Methylcrotonoyl-CoA carboxylase beta chain, mitochondrial (Mccc2) in Rattus norvegicus

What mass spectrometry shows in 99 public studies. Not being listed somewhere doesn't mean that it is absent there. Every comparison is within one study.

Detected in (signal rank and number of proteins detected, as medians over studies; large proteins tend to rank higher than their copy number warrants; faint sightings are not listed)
• left ventricle — rank 220 of 5400 (1 study)
• left atrium — rank 240 of 5600 (1 study)
• right atrium — rank 240 of 5700 (1 study)
• kidney tubules — rank 270 of 5900 (1 study)
• right ventricle — rank 230 of 3200 (2 studies, 230 to 240)
• heart left ventricle — rank 250 of 3300 (5 studies, 180 to 440)
• heart ventricle — rank 200 of 2100 (1 study)
• glomerulus — rank 450 of 6200 (1 study)
• kidney — rank 430 of 4000 (6 studies, 320 to 600)
• R28 cells — rank 440 of 4200 (1 study)
• heart — rank 310 of 2100 (14 studies, middle half 260 to 370)
• submandibular gland — rank 560 of 4700 (1 study)
• liver — rank 590 of 3000 (14 studies, middle half 380 to 710)
• cardiomyocyte-neuron co-culture — rank 550 of 2500 (1 study)
• Sertoli cells — rank 770 of 4400 (1 study)
• cardiomyocytes — rank 660 of 3000 (3 studies, 500 to 1100)
• neurointermediate lobe of pituitary — rank 1100 of 7400 (2 studies, 1100 to 1200)
• primary hepatocytes — rank 630 of 2200 (1 study)
• lateral septum — rank 890 of 3800 (1 study)
• muscle — rank 560 of 1400 (1 study)
• INS-1 cells — rank 1100 of 5000 (1 study)
• plantaris muscle — rank 540 of 1100 (1 study)
• prostate — rank 1000 of 3900 (1 study)
• atrial cardiomyocytes — rank 1100 of 4400 (1 study)
• NR8383 macrophages — rank 630 of 1300 (1 study)
• INS-1E cells — rank 1900 of 10000 (1 study)
• spinal cord — rank 1400 of 5500 (4 studies, 530 to 2100)
• nucleus accumbens — rank 1500 of 5900 (2 studies, 1300 to 1600)
• trigeminal ganglion — rank 1400 of 4800 (1 study)
• skeletal muscle — rank 1000 of 2600 (2 studies, 920 to 1100)
• frontal cortex — rank 1500 of 5800 (2 studies, 1400 to 1700)
• medial amygdala — rank 1400 of 4500 (1 study)
• cochlea — rank 930 of 2000 (1 study)
• INS-1 832/13 cells — rank 1200 of 3200 (1 study)
• C6 cells — rank 830 of 1300 (1 study)
• lung — rank 1600 of 5100 (3 studies, 1200 to 1900)
• medial prefrontal cortex — rank 1600 of 4500 (1 study)
• colon — rank 1000 of 1800 (1 study)
• NR8383 cells — rank 1400 of 3700 (2 studies, 770 to 2100)
• cardiac fibroblasts — rank 1300 of 2800 (1 study)
• cortical neurons — rank 1700 of 4700 (1 study)
• hippocampus — rank 1700 of 4600 (8 studies, middle half 1200 to 1800)
• spermatocytes — rank 1600 of 4300 (1 study)
• bone marrow mesenchymal stromal cells — rank 2100 of 7300 (1 study)
• primitive heart tube — rank 2200 of 7100 (1 study)
• brain — rank 1500 of 3300 (7 studies, 960 to 2000)
• heart primordium — rank 2200 of 7200 (1 study)
• ovary — rank 1400 of 2400 (1 study)
• thymus — rank 1700 of 3800 (1 study)
• oligodendrocyte precursor cells — rank 1700 of 3400 (1 study)
• testis — rank 1600 of 3000 (4 studies, 1100 to 1800)
• cultured neuronal cells — rank 2400 of 6300 (1 study)
• neocortex — rank 1800 of 3300 (1 study)
• astrocytes — rank 1900 of 3700 (1 study)
• spleen — rank 1700 of 2600 (1 study)
• RCS cells — rank 1900 of 3400 (1 study)
• cerebellum molecular layer — rank 2400 of 5100 (1 study)
• cerebellar white matter — rank 2500 of 4900 (1 study)
• spermatids — rank 2400 of 4200 (1 study)
• PC12 cells — rank 2400 of 3600 (1 study)

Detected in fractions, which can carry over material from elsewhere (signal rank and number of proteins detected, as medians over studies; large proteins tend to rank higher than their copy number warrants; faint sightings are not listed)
• NCI-H358 cells in decellularized lung scaffold, extracellular matrix extract (Homo sapiens with Rattus norvegicus) — rank 150 of 3000 (1 study)
• right ventricle, mitochondria — rank 260 of 2500 (1 study)
• heart, mitochondria — rank 160 of 790 (1 study)
• kidney, mitochondria — rank 170 of 810 (1 study)
• cardiomyocytes, membranes and myofilaments — rank 240 of 1500 (1 study)
• INS-1E cells, membranes — rank 870 of 9300 (1 study)
• liver, microsomes — rank 760 of 5400 (1 study)
• hippocampus, synaptoneurosomes — rank 670 of 3800 (1 study)
• frontal cortex, synaptosomes — rank 920 of 6700 (1 study)
• cultured neurons, membranes — rank 680 of 2300 (1 study)
• INS-1E cells, nucleus — rank 2400 of 9300 (1 study)

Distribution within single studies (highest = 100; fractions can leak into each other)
• heart 100, kidney 90, liver 43, skeletal muscle 21, down to spleen 6
• kidney 100, skeletal muscle 18, testis 12, lung 9
• kidney 100, liver 63, testis 27, brain 24
• fractions of INS-1E cells: membranes 100, whole 41, nucleus 30, cytoplasm 2

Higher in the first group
• membrane-enriched fraction of rat L6 myoblast cell line differentiated into myotubes | 7-day myotubes vs undifferentiated myoblasts | 1.6x (n=3)

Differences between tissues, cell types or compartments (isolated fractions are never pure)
• Rattus norvegicus | brain vs liver | 2.5x lower (n=3)
• Rattus norvegicus INS-1E cells | cytoplasm vs total lysate | 36x lower (n=3)
• Rattus norvegicus INS-1E cells | membrane fraction vs total lysate | 1.9x higher (n=3)
• Rattus norvegicus | kidney vs lung | 13x higher (n=8, technical repeats)
• Rattus norvegicus | kidney vs liver | 1.5x higher (n=3)
• Rattus norvegicus | tubules vs glomeruli, after ex vivo perifusion | 2.5x higher (n=3)
• heart tissue of rats | left atrium vs left ventricle | 1.7x lower (n=3)
• Rattus norvegicus | liver vs brain | 5.1x higher (n=8, technical repeats)
• Rattus norvegicus | lung vs kidney | 12x lower (n=4)
• Rattus norvegicus | skeletal muscle vs heart | 4x lower (n=8, technical repeats)
• Rattus norvegicus | leg muscle vs kidney | 5x lower (n=4)
• Rattus norvegicus | testis vs liver, both fresh frozen | 2.5x lower (n=4)
• Rattus norvegicus | testis vs kidney | 7.8x lower (n=4)
• Rattus norvegicus | testis vs liver | 2.3x lower (n=3)